rbks (ribokinase), Danio rerio

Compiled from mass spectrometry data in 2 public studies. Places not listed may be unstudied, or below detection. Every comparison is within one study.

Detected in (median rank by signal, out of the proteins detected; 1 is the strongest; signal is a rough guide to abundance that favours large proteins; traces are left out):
liver: rank 880 of 5200 (1 study)
ventricle: rank 2600 of 5000 (1 study)
atrium: rank 3200 of 5300 (1 study)